## Heme-responsive zinc finger transcription factor HAP1 (HAP1), Saccharomyces cerevisiae

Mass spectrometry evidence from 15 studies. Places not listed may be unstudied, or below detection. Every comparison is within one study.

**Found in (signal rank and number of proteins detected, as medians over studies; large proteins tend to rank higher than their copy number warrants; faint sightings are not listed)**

  cultured cells | #2100 of 3700 (9 studies, middle half 2000 to 2400)

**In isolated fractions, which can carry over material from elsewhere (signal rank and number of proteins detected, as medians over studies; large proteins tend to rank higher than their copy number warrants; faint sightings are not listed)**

  cultured cells, chromatin | #510 of 4300 (2 studies, 220 to 790)
  cultured cells, nucleus | #940 of 3400 (1 study)

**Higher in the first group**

  2 h recovery vs YPE growth, wild type, in Saccharomyces cerevisiae cells: 2.1× (n=3)

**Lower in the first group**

  Zeocin vs untreated, in wild-type cells, in chromatin fraction of alpha-factor G1-arrested Saccharomyces cerevisiae cells: 1.7× (n=3)
  2 h glycerol at 37°C vs glucose, wild type, in Saccharomyces cerevisiae BY4741 cells: 2.1× (n=4)

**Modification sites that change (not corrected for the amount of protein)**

  S1073 phosphorylation (P0CE41): rapamycin for 1 h vs untreated, in npr1 deletion cells, in Saccharomyces cerevisiae cells grown in synthetic dextrose complete medium: 1.8× higher (n=3)
  S1077 phosphorylation (P0CE41): rapamycin for 1 h vs untreated, in npr1 deletion cells, in Saccharomyces cerevisiae cells grown in synthetic dextrose complete medium: 1.7× lower (n=3)
  S134 phosphorylation (P0CE41): nitrogen starvation vs exponential growth, wild type, in Saccharomyces cerevisiae wild-type cells grown in synthetic dextrose complete medium: 3.7× lower (n=6)
  S136 phosphorylation (P0CE41): nitrogen starvation vs exponential growth, wild type, in Saccharomyces cerevisiae wild-type cells grown in synthetic dextrose complete medium: 3.6× lower (n=6)
  S139 phosphorylation (P0CE41): nitrogen starvation vs exponential growth, wild type, in Saccharomyces cerevisiae wild-type cells grown in synthetic dextrose complete medium: 1.6× lower (n=6)
  S24 phosphorylation (P0CE41): nitrogen starvation vs exponential growth, wild type, in Saccharomyces cerevisiae wild-type cells grown in synthetic dextrose complete medium: 3.1× lower (n=6)
  S754 phosphorylation (P0CE41): nitrogen starvation vs exponential growth, wild type, in Saccharomyces cerevisiae wild-type cells grown in synthetic dextrose complete medium: 3.3× lower (n=6)
  S758 phosphorylation (P0CE41): nitrogen starvation vs exponential growth, wild type, in Saccharomyces cerevisiae wild-type cells grown in synthetic dextrose complete medium: 3.2× lower (n=6)